**CYTB5-B Cytochrome b5 isoform B, Arabidopsis thaliana**

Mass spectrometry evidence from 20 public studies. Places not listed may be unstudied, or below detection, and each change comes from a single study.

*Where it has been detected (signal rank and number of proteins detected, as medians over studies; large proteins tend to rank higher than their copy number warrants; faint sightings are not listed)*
embryo — #910 of 1900 (1 study)
seedling — #2500 of 4900 (9 studies, middle half 1600 to 2700)
root — #3000 of 4800 (3 studies, 2400 to 3300)
whole plant — #2900 of 4500 (4 studies, 1800 to 4100)
shoot — #3400 of 5200 (2 studies, 3100 to 3800)
seed — #5200 of 7800 (1 study)

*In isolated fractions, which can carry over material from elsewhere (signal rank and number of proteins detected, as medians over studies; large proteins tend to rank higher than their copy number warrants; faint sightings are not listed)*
root, plasma membrane — #740 of 4800 (1 study)

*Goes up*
Arabidopsis thaliana Col-0 plants; nitrogen starvation vs control with nitrogen: 1.7x (n=4)
Arabidopsis thaliana plants; nitrogen starvation vs control with nitrogen, in atg7 knockout: 1.8x (n=4)

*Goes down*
seeds of Arabidopsis thaliana accession Cvi-0; imbibed (48 h) vs after-ripened seeds, monosomal fraction: 8.2x (n=3)
seeds of Arabidopsis thaliana accession Cvi-0 vs seeds of Arabidopsis thaliana accession Col-0; Cvi-0 vs Col-0, imbibed seeds, monosomal fraction: 4.2x (n=3)
seeds of Arabidopsis thaliana accession Cvi-0 vs seeds of Arabidopsis thaliana accession Col-0; Cvi-0 vs Col-0, imbibed seeds, polysomal fraction: 2.6x (n=3)
whole seedlings of Arabidopsis thaliana Col-0 grown 3 days in the dark; 48 h white light vs 0 h (etiolated): 1.9x (n=3)
whole seedlings of Arabidopsis thaliana Col-0 grown 3 days in the dark; 72 h white light vs 0 h (etiolated): 2.1x (n=3)
whole seedlings of Arabidopsis thaliana Col-0 grown 3 days in the dark; 96 h white light vs 0 h (etiolated): 2x (n=3)

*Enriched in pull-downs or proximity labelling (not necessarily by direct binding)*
streptavidin pull-downs from roots of Arabidopsis thaliana seedlings fed biotin; CASP1-TurboID vs cytosolic TurboID: quantified only in CASP1-TurboID (n=3)
streptavidin pull-downs from roots of Arabidopsis thaliana seedlings fed biotin; CASP1-TurboID vs plasma membrane TurboID (SYP122): quantified only in CASP1-TurboID (n=3)